Proteins secreted by cultured primary tail keratinocytes from adult 129sv mice [1-164 of 329]

Keratinocytes were isolated from the tail skin of adult wild-type 129sv mice and kept in culture for about a week. Newly made proteins were labelled with azidohomoalanine, a methionine analogue that carries an azide group. The labelled proteins released into the medium were then captured from the culture supernatant by click chemistry and identified by mass spectrometry. This selects freshly synthesized proteins over those carried in from the medium, but proteins from dying or lysed cells can also be captured.

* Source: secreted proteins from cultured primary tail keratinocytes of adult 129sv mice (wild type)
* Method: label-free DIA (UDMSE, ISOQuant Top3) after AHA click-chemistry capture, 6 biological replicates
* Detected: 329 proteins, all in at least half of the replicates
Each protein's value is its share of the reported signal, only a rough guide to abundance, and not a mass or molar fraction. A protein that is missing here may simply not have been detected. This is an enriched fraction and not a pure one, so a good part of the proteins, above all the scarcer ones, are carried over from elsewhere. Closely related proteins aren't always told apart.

Plau (Urokinase-type plasminogen activator): 2.6%, annotated in: secreted; Actg1 (Actin, cytoplasmic 2): 2.5%, annotated in: cytoplasm and cytoskeleton; Lamc2 (Laminin subunit gamma-2): 2.3%, annotated in: secreted and extracellular space; Cdh1 (Cadherin-1): 2.1%, annotated in: cell junction and adherens junction; Ppib (Peptidyl-prolyl cis-trans isomerase B): 2.1%, annotated in: endoplasmic reticulum and melanosome; Tslp (Thymic stromal lymphopoietin): 2%, annotated in: secreted; Cpe (Carboxypeptidase E): 1.9%, annotated in: cytoplasmic vesicle and secretory vesicle; Tuba8 (Tubulin alpha-8 chain): 1.7%, annotated in: cytoplasm and cytoskeleton; Serpinb2 (Plasminogen activator inhibitor 2, macrophage): 1.6%, annotated in: cytoplasm and secreted; Ctsl (Procathepsin L): 1.6%, annotated in: lysosome and apical cell membrane.
Thbs1 (Thrombospondin-1): 1.6%, annotated in: secreted and cell surface; Col18a1 (Collagen alpha-1(XVIII) chain): 1.5%, annotated in: secreted and extracellular space; App (Amyloid-beta precursor protein): 1.5%, annotated in: cell membrane and membrane; Inhba (Inhibin beta A chain): 1.5%, annotated in: secreted; Itm2b (Integral membrane protein 2B): 1.4%, annotated in: Golgi and cell membrane; Cxcl1 (Growth-regulated alpha protein): 1.4%, annotated in: secreted; Anxa1 (Annexin A1): 1.4%, annotated in: nucleus and cytoplasm; Prl2c3 (Prolactin-2C3): 1.2%, annotated in: secreted and endoplasmic reticulum; Fn1 (Fibronectin): 1.2%, annotated in: secreted and extracellular space; B2m (Beta-2-microglobulin): 1%, annotated in: secreted.
Ccn2 (CCN family member 2): 0.99%, annotated in: secreted and extracellular space; Nucb1 (Nucleobindin-1): 0.94%, annotated in: Golgi and cytoplasm; Ctsd (Cathepsin D): 0.93%, annotated in: lysosome and melanosome; Acp3 (Prostatic acid phosphatase): 0.85%, annotated in: secreted and cell membrane; Sdc4 (Syndecan-4): 0.85%, annotated in: membrane and secreted; Htra1 (Serine protease HTRA1): 0.84%, annotated in: cell membrane and secreted; Cst3 (Cystatin-C): 0.84%, annotated in: secreted; Nppb (Natriuretic peptides B): 0.83%, annotated in: secreted; Prl2c2 (Prolactin-2C2): 0.8%, annotated in: secreted and endoplasmic reticulum; Ccdc88a (Girdin): 0.77%, annotated in: cell membrane and cytoplasm.
Tagln2 (Transgelin-2): 0.77%; Tnc (Tenascin): 0.76%, annotated in: secreted and extracellular space; Pdia6 (Protein disulfide-isomerase A6): 0.74%, annotated in: endoplasmic reticulum and cell membrane; Psap (Prosaposin): 0.73%, annotated in: secreted and lysosome; Dag1 (Dystroglycan 1): 0.68%, annotated in: secreted and extracellular space; C3 (Complement C3): 0.67%, annotated in: secreted and cell surface; Clstn1 (Calsyntenin-1): 0.65%, annotated in: postsynaptic cell membrane and endoplasmic reticulum; Ppia (Peptidyl-prolyl cis-trans isomerase A): 0.65%, annotated in: cytoplasm and secreted; Epha2 (Ephrin type-A receptor 2): 0.62%, annotated in: cell membrane and cell projection; Eno1 (Alpha-enolase): 0.62%, annotated in: cytoplasm and cell membrane.
Igfbp3 (Insulin-like growth factor-binding protein 3): 0.62%, annotated in: secreted; Cfb (Complement factor B): 0.61%, annotated in: secreted and cell surface; Ccl2 (C-C motif chemokine 2): 0.57%, annotated in: secreted; St14 (Suppressor of tumorigenicity 14 protein homolog): 0.56%, annotated in: membrane; Ctsb (Cathepsin B): 0.54%, annotated in: lysosome and melanosome; Calu (Calumenin): 0.54%, annotated in: endoplasmic reticulum and Golgi; Dsc3 (Desmocollin-3): 0.54%, annotated in: cell membrane and cell junction; Timp2 (Metalloproteinase inhibitor 2): 0.54%, annotated in: secreted; Dsg3 (Desmoglein-3): 0.53%, annotated in: cell membrane and cell junction; Lipg (Endothelial lipase): 0.53%, annotated in: secreted.
Slpi (Antileukoproteinase): 0.52%, annotated in: secreted; Aldoc (Fructose-bisphosphate aldolase C): 0.51%; Ccl20 (C-C motif chemokine 20): 0.5%, annotated in: secreted; Lamb3 (Laminin subunit beta-3): 0.49%, annotated in: secreted and extracellular space; Sfn (14-3-3 protein sigma): 0.48%, annotated in: cytoplasm and nucleus; Sparc (SPARC): 0.48%, annotated in: secreted and extracellular space; Krt10 (Keratin, type I cytoskeletal 10): 0.46%, annotated in: secreted and extracellular space; Sdcbp (Syntenin-1): 0.45%, annotated in: cell junction and focal adhesion; Pkm (Pyruvate kinase PKM): 0.45%, annotated in: cytoplasm and nucleus; Actn1 (Alpha-actinin-1): 0.44%, annotated in: cytoplasm and cytoskeleton.
Dstn (Destrin): 0.44%; S100a10 (Protein S100-A10): 0.44%; H2-K1 (H-2 class I histocompatibility antigen, K-B alpha chain): 0.44%, annotated in: membrane; Krt76 (Keratin, type II cytoskeletal 2 oral): 0.44%; Moxd1 (DBH-like monooxygenase protein 1): 0.41%, annotated in: endoplasmic reticulum; Cd44 (CD44 antigen): 0.41%, annotated in: cell membrane and cell projection; Aplp2 (Amyloid beta precursor like protein 2): 0.39%, annotated in: cell membrane and nucleus; Fbln1 (Fibulin-1): 0.39%, annotated in: secreted and extracellular space; Dkk3 (Dickkopf-related protein 3): 0.39%, annotated in: secreted; Sdf4 (45 kDa calcium-binding protein): 0.38%, annotated in: Golgi.
Gapdh (Glyceraldehyde-3-phosphate dehydrogenase): 0.38%, annotated in: cytoplasm and cytosol; Hspa8 (Heat shock cognate 71 kDa protein): 0.38%, annotated in: cytoplasm and melanosome; F11r (Junctional adhesion molecule A): 0.37%, annotated in: cell junction and tight junction; Tinagl1 (Tubulointerstitial nephritis antigen-like): 0.36%, annotated in: secreted; Edn1 (Endothelin-1): 0.35%, annotated in: secreted; Gsn (Gelsolin): 0.34%, annotated in: cytoplasm and cytoskeleton; Tcn2 (Transcobalamin-2): 0.33%, annotated in: secreted; H2ac12 (Histone H2A type 1-H): 0.33%, annotated in: nucleus and chromosome; Ppic (Peptidyl-prolyl cis-trans isomerase C): 0.32%, annotated in: cytoplasm; Cfl1 (Cofilin-1): 0.32%, annotated in: nucleus and cytoplasm.
Sema3c (Semaphorin-3C): 0.31%, annotated in: secreted; Krt5 (Keratin, type II cytoskeletal 5): 0.31%, annotated in: cytoplasm; Ywhaz (14-3-3 protein zeta/delta): 0.3%, annotated in: cytoplasm and melanosome; Actc1 (Actin, alpha cardiac muscle 1): 0.3%, annotated in: cytoplasm and cytoskeleton; Actn4 (Alpha-actinin-4): 0.29%, annotated in: nucleus and cytoplasm; Anxa2 (Annexin A2): 0.29%, annotated in: secreted and extracellular space; Calcb (Calcitonin gene-related peptide 2): 0.28%, annotated in: secreted; Fst (Follistatin): 0.28%, annotated in: secreted and nucleus; Adamts1 (A disintegrin and metalloproteinase with thrombospondin motifs 1): 0.28%, annotated in: secreted and extracellular space; Prnp (Major prion protein): 0.28%, annotated in: cell membrane and Golgi.
Vim (Vimentin): 0.27%, annotated in: cytoplasm and cytoskeleton; Lgmn (Legumain): 0.27%, annotated in: lysosome; Obscn (Obscurin): 0.27%, annotated in: cytoplasm and myofibril; S100a11 (Protein S100-A11): 0.26%, annotated in: cytoplasm and nucleus; Rnase4 (Ribonuclease 4): 0.26%, annotated in: secreted; Csf1 (Macrophage colony-stimulating factor 1): 0.26%, annotated in: cell membrane and secreted; Pfn1 (Profilin-1): 0.26%, annotated in: cytoplasm and cytoskeleton; Vcl (Vinculin): 0.25%, annotated in: cell membrane and cell junction; Hspa5 (Endoplasmic reticulum chaperone BiP): 0.25%, annotated in: endoplasmic reticulum and melanosome; Serpine1 (Plasminogen activator inhibitor 1): 0.24%, annotated in: secreted.
Sema7a (Semaphorin-7A): 0.24%, annotated in: cell membrane; Sbsn (Suprabasin): 0.24%, annotated in: secreted; Igfbp7 (Insulin-like growth factor-binding protein 7): 0.23%, annotated in: secreted; Grn (Progranulin): 0.23%, annotated in: secreted and lysosome; Cpa4 (Carboxypeptidase A4): 0.23%, annotated in: secreted; Lsr (Lipolysis-stimulated lipoprotein receptor): 0.23%, annotated in: cell membrane and cell junction; Clu (Clusterin): 0.22%, annotated in: secreted and nucleus; Fgfbp1 (Fibroblast growth factor-binding protein 1): 0.22%, annotated in: secreted and extracellular space; Lum (Lumican): 0.22%, annotated in: secreted and extracellular space; H2bc4 (Histone H2B type 1-C/E/G): 0.22%, annotated in: nucleus and chromosome.
Qsox1 (Sulfhydryl oxidase 1): 0.22%, annotated in: Golgi and secreted; Eef1a1 (Elongation factor 1-alpha 1): 0.21%, annotated in: cytoplasm and nucleus; Csrp1 (Cysteine and glycine-rich protein 1): 0.21%, annotated in: nucleus; Nucb2 (Nucleobindin-2): 0.21%, annotated in: cytoplasm and perikaryon; Igfbp2 (Insulin-like growth factor-binding protein 2): 0.2%, annotated in: secreted; Ctsa (Lysosomal protective protein): 0.2%, annotated in: lysosome; Cxcl10 (C-X-C motif chemokine 10): 0.2%, annotated in: secreted; Fstl3 (Follistatin-related protein 3): 0.2%, annotated in: secreted and nucleus; Tuba1a (Tubulin alpha-1A chain): 0.2%, annotated in: cytoplasm and cytoskeleton; Prss22 (Brain-specific serine protease 4): 0.2%.
Dmkn (Dermokine): 0.19%, annotated in: secreted; Krt13 (Keratin, type I cytoskeletal 13): 0.19%; Adm (Pro-adrenomedullin): 0.19%, annotated in: secreted; Kif16b (Kinesin-like protein KIF16B): 0.19%, annotated in: cytoplasm and cytoskeleton; Bltp1 (Bridge-like lipid transfer protein family member 1): 0.19%, annotated in: cell membrane and endoplasmic reticulum; Lama3 (Laminin subunit alpha-3): 0.19%, annotated in: secreted and extracellular space; Plaur (Urokinase plasminogen activator surface receptor): 0.18%, annotated in: cell membrane and secreted; Hspa2 (Heat shock-related 70 kDa protein 2): 0.18%, annotated in: cytoplasm and cytoskeleton; Hspb1 (Heat shock protein beta-1): 0.18%, annotated in: cytoplasm and nucleus; Procr (Endothelial protein C receptor): 0.17%, annotated in: membrane.
Mmp9 (Matrix metalloproteinase-9): 0.17%, annotated in: secreted and extracellular space; Tpt1 (Translationally-controlled tumor protein): 0.17%, annotated in: cytoplasm; Ddr1 (Epithelial discoidin domain-containing receptor 1): 0.17%, annotated in: cell membrane; Calm1 (Calmodulin-1): 0.17%, annotated in: cytoplasm and cytoskeleton; Tpm1 (Tropomyosin alpha-1 chain): 0.17%, annotated in: cytoplasm and cytoskeleton; Axl (Tyrosine-protein kinase receptor UFO): 0.16%, annotated in: cell membrane; Npm1 (Nucleophosmin): 0.16%, annotated in: nucleus and nucleolus; Ywhag (14-3-3 protein gamma): 0.16%, annotated in: cytoplasm and cytosol; Cdsn (Corneodesmosin): 0.16%, annotated in: secreted; Hspa1a (Heat shock 70 kDa protein 1A): 0.16%, annotated in: cytoplasm and nucleus.
Msn (Moesin): 0.16%, annotated in: cell membrane and cytoplasm; Aldoa (Fructose-bisphosphate aldolase A): 0.15%, annotated in: cytoplasm and myofibril; Eef2 (Elongation factor 2): 0.15%, annotated in: cytoplasm and nucleus; Col4a2 (Collagen alpha-2(IV) chain): 0.15%, annotated in: secreted and extracellular space; Cep290 (Centrosomal protein of 290 kDa): 0.15%, annotated in: cytoplasm and cytoskeleton; Efemp1 (EGF-containing fibulin-like extracellular matrix protein 1): 0.14%, annotated in: secreted and extracellular space; Timp1 (Metalloproteinase inhibitor 1): 0.14%, annotated in: secreted; Fscn1 (Fascin): 0.13%, annotated in: cytoplasm and cytosol; Pglyrp3 (Peptidoglycan recognition protein 3): 0.13%, annotated in: secreted; Uba52 (Ubiquitin-ribosomal protein eL40 fusion protein): 0.13%, annotated in: cytoplasm and nucleus.
Vnn1 (Pantetheinase): 0.13%, annotated in: cell membrane; Atp6ap1 (V-type proton ATPase subunit S1): 0.13%, annotated in: endoplasmic reticulum and cytoplasmic vesicle; Tagln (Transgelin): 0.13%, annotated in: cytoplasm; Hspd1 (60 kDa heat shock protein, mitochondrial): 0.13%, annotated in: mitochondrion; Hspa1b (Heat shock 70 kDa protein 1B): 0.12%, annotated in: cytoplasm and cytoskeleton; S100a6 (Protein S100-A6): 0.12%, annotated in: nucleus and cytoplasm; Pls3 (Plastin-3): 0.12%, annotated in: cytoplasm; Nme2 (Nucleoside diphosphate kinase B): 0.12%, annotated in: cytoplasm and cell projection; H3c2 (Histone H3.2): 0.12%, annotated in: nucleus and chromosome; Angptl4 (Angiopoietin-related protein 4): 0.12%, annotated in: secreted and extracellular space.
Krt2 (Keratin, type II cytoskeletal 2 epidermal): 0.12%, annotated in: cytoplasm; Hsp90aa1 (Heat shock protein HSP 90-alpha): 0.12%, annotated in: nucleus and cytoplasm; H2-D1 (H-2 class I histocompatibility antigen, D-B alpha chain): 0.12%, annotated in: membrane; Hsp90ab1 (Heat shock protein HSP 90-beta): 0.11%, annotated in: cytoplasm and melanosome.

Many of the most abundant proteins are classic products of activated keratinocytes. These include the urokinase system (Plau, Serpinb2), laminin gamma-2, thrombospondin-1, fibronectin, and the cytokines TSLP, CXCL1 and activin A (Inhba). Intracellular proteins such as actin, tubulin and cyclophilin B are also prominent, so the captured material includes some cytoplasmic and ER content besides true secretion. Values are each protein's share of the total signal, not absolute amounts. The six replicates are triplicate LC-MS runs of two independent experiments, not six independent cultures.